## Rattus norvegicus Hip1 Huntingtin interacting protein 1

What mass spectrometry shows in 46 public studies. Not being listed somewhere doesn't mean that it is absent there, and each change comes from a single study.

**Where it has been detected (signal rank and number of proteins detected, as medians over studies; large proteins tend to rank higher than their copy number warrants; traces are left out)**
  oligodendrocyte precursor cells; no. 420 of 3400 (1 study)
  primitive heart tube; no. 640 of 7100 (1 study)
  heart primordium; no. 670 of 7200 (1 study)
  cultured neuronal cells; no. 930 of 6300 (1 study)
  cardiomyocytes; no. 800 of 4000 (3 studies, 340 to 1000)
  INS-1 cells; no. 900 of 5000 (1 study)
  cardiomyocyte-neuron co-culture; no. 660 of 2500 (1 study)
  lung; no. 1300 of 7600 (2 studies, 1000 to 1500)
  cardiac fibroblasts; no. 830 of 2800 (1 study)
  NR8383 cells; no. 1300 of 6000 (1 study)
  cortical neurons; no. 1200 of 4700 (1 study)
  right atrium; no. 1300 of 5700 (1 study)
  bone marrow mesenchymal stromal cells; no. 1600 of 7300 (1 study)
  left atrium; no. 1400 of 5600 (1 study)
  left ventricle; no. 1400 of 5400 (1 study)
  INS-1E cells; no. 2000 of 10000 (1 study)
  glomerulus; no. 1600 of 6200 (1 study)
  right ventricle; no. 1500 of 5300 (1 study)
  frontal cortex; no. 2100 of 6700 (1 study)
  cerebellum molecular layer; no. 1800 of 5100 (1 study)
  Sertoli cells; no. 1700 of 4400 (1 study)
  testis; no. 2000 of 5600 (1 study)
  heart left ventricle; no. 1600 of 3300 (2 studies, 1000 to 2100)
  spermatids; no. 1800 of 4200 (1 study)
  hippocampus; no. 2300 of 5600 (5 studies, 1400 to 3500)
  cerebellar white matter; no. 2200 of 4900 (1 study)
  spinal cord; no. 2600 of 6700 (2 studies, 1400 to 3800)
  heart; no. 2400 of 5500 (4 studies, 880 to 2900)
  trigeminal ganglion; no. 2200 of 4800 (1 study)
  astrocytes; no. 2000 of 3700 (1 study)
  RCS cells; no. 1900 of 3400 (1 study)
  brain; no. 2500 of 6100 (2 studies, 2200 to 2900)
  liver; no. 2300 of 4600 (3 studies, 2000 to 4300)
  atrial cardiomyocytes; no. 2300 of 4400 (1 study)
  nucleus accumbens; no. 2800 of 5900 (2 studies, 2400 to 3200)
  kidney; no. 3200 of 7300 (3 studies, 2800 to 3500)
  spermatocytes; no. 2500 of 4300 (1 study)
  neurointermediate lobe of pituitary; no. 3200 of 7400 (2 studies)
  kidney tubules; no. 3100 of 5900 (1 study)
  cerebral cortex; no. 2700 of 3900 (1 study)
  medial prefrontal cortex; no. 3100 of 4500 (1 study)

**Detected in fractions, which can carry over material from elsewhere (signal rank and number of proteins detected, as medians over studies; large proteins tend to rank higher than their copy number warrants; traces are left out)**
  INS-1E cells, nucleus; no. 980 of 9300 (1 study)
  L6 myoblasts, membranes; no. 950 of 6200 (1 study)
  right ventricle, mitochondria; no. 710 of 2500 (1 study)
  INS-1E cells, membranes; no. 2200 of 9300 (1 study)
  frontal cortex, synaptosomes; no. 2000 of 6700 (1 study)

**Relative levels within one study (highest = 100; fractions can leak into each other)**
  lung 100, testis 72, kidney 42, skeletal muscle 27
  fractions of INS-1E cells: nucleus 100, whole 28, membranes 23, cytoplasm 19

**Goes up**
  membrane-enriched fraction of rat L6 myoblast cell line differentiated into myotubes; 3 days of differentiation vs undifferentiated myoblasts: 1.3x (n=3)

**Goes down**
  primary oligodendrocyte precursor cells from neonatal rat cortex, differentiated in culture; 6 days of differentiation vs undifferentiated: 1.7x (n=2)
  rat RCS chondrosarcoma cells; Torin1 vs untreated, Fam134a knockout: 1.6x (n=4)

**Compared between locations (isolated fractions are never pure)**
  Rattus norvegicus INS-1E cells; cytoplasm vs total lysate: 1.9x lower (n=3)
  Rattus norvegicus INS-1E cells; nucleus vs total lysate: 3.4x higher (n=3)
  Rattus norvegicus; tubules vs glomeruli, after ex vivo perifusion: 3.5x lower (n=3)
  Rattus norvegicus; lung vs kidney: 2.2x higher (n=4)
  Rattus norvegicus; testis vs kidney: 1.8x higher (n=4)